Homo sapiens AHNAK2 – Protein AHNAK2 (entries 1 to 244 of 1222)

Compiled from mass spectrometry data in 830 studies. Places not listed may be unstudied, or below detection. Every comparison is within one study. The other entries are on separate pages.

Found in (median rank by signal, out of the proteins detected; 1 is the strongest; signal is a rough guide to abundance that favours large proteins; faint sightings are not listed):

- aortic smooth muscle cells — rank 7 of 5300 (1 study)
- A549-hACE2 cells — rank 22 of 6700 (1 study)
- SNU-C5 cells — rank 25 of 8000 (1 study)
- SNU-C5 cells (Homo sapiens with Escherichia coli) — rank 27 of 9100 (1 study)
- HCA2 fibroblasts — rank 13 of 2000 (1 study)
- A549-hACE2 cells (Homo sapiens with Severe acute respiratory syndrome coronavirus 2) — rank 25 of 6700 (1 study)
- giant cell tumor of bone cells — rank 26 of 7000 (1 study)
- RERF-LC-KJ cells — rank 23 of 3300 (1 study)
- Tig120 fibroblasts — rank 25 of 3500 (1 study)
- MFM223 and MDA-MB-231 cells — rank 38 of 6900 (1 study)
- A549 cells (Homo sapiens with Simian adenovirus Y25 with Severe acute respiratory syndrome coronavirus 2) — rank 44 of 6400 (1 study)
- ABC-1 cells — rank 35 of 3300 (1 study)
- 1321N1 cells — rank 65 of 11000 (1 study)
- pericytes (Homo sapiens with Severe acute respiratory syndrome coronavirus 2) — rank 52 of 6500 (1 study)
- HaCaT cells (Homo sapiens with Human alphaherpesvirus 1) — rank 53 of 5800 (1 study)
- synovial fibroblasts — rank 46 of 4100 (2 studies, 28 to 65)
- pericytes (Homo sapiens with Human immunodeficiency virus 1 with Severe acute respiratory syndrome coronavirus 2) — rank 59 of 6500 (1 study)
- 1BR3-hTERT cells — rank 65 of 7400 (1 study)
- A549 cells (Homo sapiens with Human adenovirus C serotype 5) — rank 60 of 5600 (1 study)
- SKOV3-IP1 cells — rank 64 of 6300 (1 study)
- renal proximal tubular epithelial cells — rank 71 of 7500 (1 study)
- NCI-H1568 cells — rank 71 of 7200 (1 study)
- valve interstitial cells — rank 75 of 7600 (1 study)
- SW1990 cells — rank 73 of 7000 (1 study)
- iPSC-derived astrocytes (Homo sapiens with JC polyomavirus) — rank 80 of 7600 (1 study)
- renal proximal tubular epithelial cells (Homo sapiens with BK polyomavirus) — rank 82 of 7500 (1 study)
- urothelial cells — rank 84 of 7500 (1 study)
- HBEC3-KT cells — rank 66 of 4600 (1 study)
- pancreatic stroma — rank 71 of 5300 (1 study)
- low-grade serous ovarian carcinoma cell lines — rank 74 of 5500 (1 study)
- amnion — rank 46 of 2100 (1 study)
- urothelial cells (Homo sapiens with BK polyomavirus) — rank 91 of 7500 (1 study)
- outer foreskin — rank 27 of 600 (1 study)
- A549 cells (Homo sapiens with Severe acute respiratory syndrome coronavirus 2) — rank 71 of 4100 (4 studies, 17 to 620)
- pericytes — rank 95 of 6500 (1 study)
- esophagus — rank 63 of 2800 (6 studies, 27 to 1600)
- AGS cells — rank 88 of 5300 (3 studies, 35 to 540)
- BT12 cells — rank 61 of 2400 (1 study)
- bronchial epithelial cells (Homo sapiens with Severe acute respiratory syndrome-related coronavirus) — rank 94 of 5400 (1 study)
- SUIT-2.028 cells — rank 54 of 1700 (1 study)
- OKF6/TERT1 cells — rank 87 of 4100 (1 study)
- inner foreskin — rank 33 of 580 (1 study)
- N/TERT-1 keratinocytes — rank 120 of 6900 (1 study)
- pancreatic cancer cell lines — rank 84 of 3500 (1 study)
- bronchial epithelial cells — rank 86 of 3600 (2 studies, 76 to 97)
- cancer cell lines — rank 120 of 6600 (1 study)
- SK-OV-3 cells — rank 93 of 3900 (5 studies, 8 to 130)
- cultured breast cell line — rank 130 of 6900 (1 study)
- bronchial epithelial cells (Homo sapiens with Severe acute respiratory syndrome coronavirus 2) — rank 110 of 5400 (1 study)
- luminal progenitor cells — rank 120 of 5800 (1 study)
- SCC13 cells — rank 110 of 4400 (1 study)
- dermal microvascular endothelial cells — rank 140 of 6700 (2 studies, 64 to 210)
- A549 cells (Homo sapiens with Influenza B virus) — rank 120 of 5300 (1 study)
- U-87 MG cells — rank 120 of 5200 (4 studies, 69 to 1400)
- sonicate fluid — rank 53 of 1000 (1 study)
- HFFF2 cells (Homo sapiens with Human betaherpesvirus 5) — rank 160 of 6800 (1 study)
- SNU-423 cells — rank 170 of 6600 (1 study)
- SU.86.86 cells — rank 180 of 7900 (1 study)
- epidermal keratinocytes — rank 110 of 2900 (3 studies, 57 to 340)
- HPNE cells — rank 160 of 4900 (1 study)
- GAMG cells — rank 200 of 7000 (2 studies, 170 to 220)
- HFFF-TERT fibroblasts (Homo sapiens with Human betaherpesvirus 5) — rank 200 of 7000 (2 studies, 190 to 220)
- bone marrow mesenchymal stem cells — rank 200 of 7100 (1 study)
- synovial membrane — rank 200 of 7000 (1 study)
- gingival fibroblasts (Homo sapiens with Human alphaherpesvirus 1) — rank 180 of 5200 (1 study)
- HFFF2 cells — rank 210 of 6700 (1 study)
- kidney tubular epithelial cells — rank 250 of 9200 (1 study)
- tumor pericytes — rank 200 of 5600 (1 study)
- THP-1 macrophages (Homo sapiens with Vaccinia virus) — rank 230 of 7200 (1 study)
- A549 cells — rank 220 of 6200 (33 studies, middle half 98 to 400)
- retinal pigment epithelium — rank 240 of 7100 (1 study)
- epidermis — rank 120 of 1900 (5 studies, 38 to 180)
- A549 cells (Homo sapiens with Influenza A virus) — rank 250 of 7100 (4 studies, 82 to 280)
- CuFi-5 cells — rank 180 of 3700 (1 study)
- A1847 cells — rank 200 of 4400 (1 study)
- JHOC-5 cells — rank 260 of 6900 (2 studies, 240 to 280)
- AsPC-1 cells — rank 220 of 4000 (3 studies, 170 to 1300)
- HPDE cells — rank 180 of 2500 (1 study)
- tumor — rank 280 of 6200 (1 study)
- skin-derived mast cells — rank 230 of 4100 (1 study)
- A549-ACE2 cells — rank 280 of 5700 (3 studies, 27 to 1500)
- A549-ACE2 cells (Homo sapiens with Severe acute respiratory syndrome coronavirus 2) — rank 280 of 5700 (3 studies, 26 to 1400)
- iris — rank 200 of 2800 (1 study)
- ERα-CALUX cells — rank 260 of 4700 (1 study)
- skin — rank 170 of 1900 (14 studies, middle half 89 to 220)
- motor cortex — rank 220 of 3000 (1 study)
- UMRC-2 cells — rank 200 of 2400 (1 study)
- colon submucosa/wall — rank 220 of 3000 (1 study)
- A549-ACE2 cells (Homo sapiens with Severe acute respiratory syndrome-related coronavirus) — rank 310 of 5700 (1 study)
- astrocytes (Homo sapiens with Severe acute respiratory syndrome coronavirus 2) — rank 310 of 5600 (1 study)
- osteosarcoma cells — rank 360 of 7100 (1 study)
- lung microvascular endothelial cells — rank 290 of 4600 (1 study)
- ovarian clear cell carcinoma cells — rank 340 of 6100 (1 study)
- DKFZ-BT40 cells — rank 340 of 5600 (1 study)
- HGEK-16 gingival keratinocytes (Homo sapiens with Aggregatibacter actinomycetemcomitans) — rank 260 of 3300 (1 study)
- fibroblasts (Homo sapiens with Human betaherpesvirus 5) — rank 380 of 6900 (1 study)
- meibomian gland carcinoma cells — rank 280 of 3800 (1 study)
- astrocytes (Homo sapiens with Human immunodeficiency virus 1 with Severe acute respiratory syndrome coronavirus 2) — rank 340 of 5600 (1 study)
- bone marrow mesenchymal stromal cells — rank 320 of 4800 (2 studies, 180 to 460)
- osteoblasts — rank 390 of 7100 (1 study)
- Patu-T cells — rank 250 of 2800 (1 study)
- kidney endothelial cells — rank 440 of 8500 (1 study)
- HGEK-16 gingival keratinocytes (Homo sapiens with Aggregatibacter aphrophilus with Aggregatibacter actinomycetemcomitans) — rank 270 of 3300 (1 study)
- hTERT RPE-1 cells — rank 410 of 7100 (3 studies, 25 to 770)
- H1975 cells — rank 270 of 3000 (1 study)
- brown adipocytes — rank 270 of 3100 (1 study)
- lung endothelial cells — rank 460 of 8500 (1 study)
- MCF10A cells — rank 290 of 3400 (11 studies, middle half 230 to 590)
- epidermis of skin equivalent — rank 310 of 3700 (1 study)
- midbrain organoids — rank 400 of 6300 (1 study)
- head and neck squamous cell carcinoma tumor — rank 490 of 9200 (1 study)
- skeletal muscle myotubes — rank 300 of 3400 (2 studies, 11 to 590)
- UM-UC-3 cells — rank 330 of 4100 (2 studies, 210 to 460)
- H1299 cells — rank 440 of 7300 (3 studies, 170 to 940)
- HGEK-16 gingival keratinocytes — rank 290 of 3100 (1 study)
- HBLAK cells — rank 260 of 2400 (1 study)
- Panc-1 cells — rank 410 of 5300 (9 studies, middle half 290 to 490)
- epithelium overlying fibroblastic foci — rank 280 of 2500 (1 study)
- HaCaT cells — rank 320 of 3200 (8 studies, middle half 110 to 620)
- peripheral nerve — rank 120 of 450 (1 study)
- alveoli — rank 210 of 1400 (1 study)
- HGEK-16 gingival keratinocytes (Homo sapiens with Aggregatibacter aphrophilus) — rank 340 of 3300 (1 study)
- SCC-25 cells — rank 340 of 3300 (1 study)
- bone marrow stromal cells — rank 320 of 2800 (2 studies, 290 to 340)
- fibroblasts (Homo sapiens with human cytomegalovirus) — rank 490 of 6600 (1 study)
- ARPE-19 cells — rank 490 of 6600 (2 studies, 25 to 950)
- NCI-H1975 cells — rank 460 of 5500 (2 studies, 220 to 700)
- organotypic epidermis — rank 510 of 6700 (1 study)
- oral squamous cell carcinoma tissue — rank 260 of 1700 (1 study)
- EA.hy926 cells — rank 560 of 7900 (2 studies, 500 to 610)
- foreskin fibroblasts — rank 450 of 5100 (2 studies, 30 to 870)
- H1688 cells — rank 300 of 2200 (1 study)
- tumor interstitial fluid — rank 300 of 2200 (1 study)
- kidney tubules — rank 450 of 5000 (1 study)
- dermal fibroblasts — rank 470 of 5300 (10 studies, middle half 340 to 740)
- brain endothelial cells — rank 590 of 8500 (1 study)
- iPSC-derived astrocytes — rank 530 of 6800 (4 studies, 37 to 830)
- HCCLM3 cells — rank 490 of 5800 (1 study)
- aortic endothelial cells — rank 510 of 6100 (2 studies, 460 to 570)
- pancreatic cancer cells — rank 550 of 7000 (2 studies, 440 to 670)
- HPAF-II cells — rank 350 of 2700 (3 studies, 140 to 550)
- DU145 cells — rank 530 of 6200 (2 studies, 180 to 870)
- premotor cortex — rank 410 of 3700 (1 study)
- LM2 cells — rank 580 of 7400 (1 study)
- Calu-3 cells — rank 590 of 7400 (2 studies, 330 to 850)
- soleus muscle — rank 520 of 5800 (1 study)
- HUVEC — rank 540 of 6000 (7 studies, 27 to 1000)
- intestine — rank 320 of 2200 (1 study)
- cardiac endothelial cells — rank 640 of 8400 (1 study)
- BLM cells — rank 620 of 7700 (1 study)
- blood outgrowth endothelial cells — rank 650 of 8300 (1 study)
- keratinocytes — rank 460 of 4100 (6 studies, 93 to 1200)
- N/TERT keratinocytes — rank 500 of 4700 (1 study)
- intrahepatic cholangiocarcinoma cell lines — rank 380 of 2700 (1 study)
- endothelial cells — rank 380 of 2700 (2 studies, 310 to 450)
- nasal epithelium ALI culture — rank 490 of 4300 (1 study)
- cancer-associated fibroblasts — rank 620 of 6700 (2 studies, 280 to 960)
- hepatic stellate cells — rank 610 of 6400 (1 study)
- glioblastoma cells — rank 630 of 6800 (4 studies, 190 to 3500)
- T24 cells — rank 690 of 7700 (2 studies, 54 to 1300)
- skin fibroblasts — rank 500 of 4100 (9 studies, middle half 240 to 800)
- nasal epithelium ALI culture (Homo sapiens with Severe acute respiratory syndrome coronavirus 2) — rank 520 of 4300 (1 study)
- PANC-1 and stellate cell co-culture — rank 380 of 2200 (1 study)
- HT-1080 cells — rank 570 of 5000 (5 studies, 440 to 2900)
- trigeminal ganglion — rank 380 of 2300 (1 study)
- NP/inner annulus fibrosus — rank 260 of 990 (1 study)
- white matter — rank 460 of 3100 (4 studies, 160 to 900)
- dermis — rank 350 of 1800 (2 studies, 330 to 360)
- BT40 cells — rank 560 of 4600 (1 study)
- U2OS cells — rank 590 of 5000 (18 studies, middle half 260 to 890)
- CFPAC-1 cells — rank 400 of 2200 (2 studies, 280 to 510)
- SK-N-SH cells (Homo sapiens with Severe acute respiratory syndrome coronavirus 2) — rank 580 of 4600 (1 study)
- BxPC-3 cells — rank 490 of 3300 (3 studies, 410 to 770)
- Hs 578T cells — rank 650 of 5600 (2 studies, 610 to 680)
- SK-MEL-147 cells — rank 770 of 8000 (1 study)
- MDA-MB-231-LM2 cells — rank 650 of 5600 (1 study)
- HFFF-TERT fibroblasts (Homo sapiens with human cytomegalovirus) — rank 660 of 5800 (1 study)
- coronary artery smooth muscle cells — rank 530 of 3600 (2 studies, 81 to 970)
- LPS141 cells — rank 720 of 6600 (1 study)
- Calu-3 cells (Homo sapiens with Severe acute respiratory syndrome coronavirus 2) — rank 760 of 7400 (4 studies, 160 to 1900)
- skin mast cells — rank 480 of 2900 (1 study)
- skin dermal-epidermal junction — rank 280 of 920 (1 study)
- esophageal epithelium — rank 460 of 2500 (1 study)
- RCC4 cells — rank 740 of 6300 (1 study)
- liver endothelial cells — rank 860 of 8400 (1 study)
- adipose tissue mast cells — rank 520 of 3000 (1 study)
- BT-549 cells — rank 730 of 5900 (4 studies, 22 to 900)
- endothelial colony forming cells — rank 870 of 8300 (1 study)
- pancreatic tumor epithelium — rank 540 of 3200 (1 study)
- PC-3 cells — rank 790 of 6900 (7 studies, 320 to 1500)
- bladder cancer cell lines — rank 670 of 4900 (1 study)
- HK-2 cells (Homo sapiens with Severe acute respiratory syndrome coronavirus 2) — rank 640 of 4300 (1 study)
- T47D cells — rank 740 of 5700 (4 studies, 580 to 2900)
- cholangiocytes — rank 850 of 7500 (1 study)
- limbal epithelial stem cells — rank 640 of 4100 (1 study)
- RPE1 cells — rank 620 of 3800 (4 studies, 220 to 730)
- prefrontal cortex — rank 410 of 1600 (3 studies, 330 to 910)
- astrocytes — rank 710 of 4800 (2 studies, 280 to 1100)
- BJ-5ta cells — rank 830 of 6400 (1 study)
- KGN cells — rank 670 of 4100 (3 studies, 430 to 1300)
- oral squamous cell carcinoma — rank 710 of 4600 (1 study)
- SUIT-2 cells — rank 510 of 2300 (2 studies, 430 to 580)
- melanoma — rank 830 of 6100 (2 studies, 340 to 1300)
- honeycomb cyst airway — rank 640 of 3500 (1 study)
- SK-HEP-1 cells — rank 650 of 3600 (1 study)
- mesangial cells — rank 890 of 6800 (1 study)
- SUM159PT cells — rank 800 of 5600 (6 studies, 210 to 2100)
- ACHN cells — rank 640 of 3400 (1 study)
- visceral adipose tissue — rank 440 of 1600 (1 study)
- vagina (microbial community with Homo sapiens) — rank 250 of 520 (1 study)
- Hep3B2.1-7 cells — rank 890 of 6600 (1 study)
- proximal tubular epithelial cells — rank 880 of 6400 (1 study)
- coronary artery endothelial cells — rank 690 of 3900 (4 studies, 240 to 920)
- SNU-387 cells — rank 890 of 6300 (2 studies, 680 to 1100)
- MIA PaCa-2 cells — rank 800 of 5100 (11 studies, middle half 210 to 1100)
- gastric cancer cell lines — rank 980 of 7500 (1 study)
- mesenchymal stem cells — rank 900 of 6300 (3 studies, 16 to 1200)
- SK-N-SH cells — rank 660 of 3300 (1 study)
- cultured cancer cells — rank 1000 of 8300 (1 study)
- brain microvascular endothelial cells — rank 800 of 4900 (5 studies, 640 to 1200)
- outer annulus fibrosus — rank 450 of 1500 (1 study)
- myospheres — rank 570 of 2500 (1 study)
- fibroblasts (Homo sapiens with Murine respirovirus) — rank 990 of 7300 (1 study)
- MCF7 and T47D cells — rank 1000 of 7400 (1 study)
- fibroblasts — rank 970 of 6800 (5 studies, 540 to 1900)
- pleura — rank 890 of 5500 (1 study)
- buccal epithelial cells — rank 250 of 440 (1 study)
- glioblastoma tumor — rank 680 of 3100 (1 study)
- retina — rank 780 of 4100 (2 studies, 180 to 1400)
- 143B cells — rank 820 of 4500 (1 study)
- MDA-MB-436 cells — rank 500 of 1600 (1 study)
- LX-2 cells — rank 1100 of 7300 (2 studies, 290 to 1800)
- thoracic aorta — rank 1000 of 6800 (1 study)
- craniopharyngioma — rank 760 of 3600 (1 study)
- metastatic pancreatic ductal adenocarcinoma tumor — rank 1100 of 7000 (1 study)
- SW48 cells — rank 740 of 3400 (1 study)
- GSC456 glioblastoma stem cells — rank 1100 of 7000 (1 study)
- mammary epithelial and breast cancer cell lines — rank 840 of 4300 (1 study)
- HFF-1 cells (Homo sapiens with Human betaherpesvirus 5) — rank 920 of 5100 (1 study)
- cerebral cortex — rank 960 of 5500 (5 studies, 310 to 2600)
- EGI-1 cells — rank 990 of 5800 (1 study)
- KYSE-270 cells — rank 1200 of 8300 (1 study)
- trophectoderm stem cells — rank 720 of 3000 (1 study)
- HK-2 cells — rank 900 of 4600 (2 studies, 150 to 1700)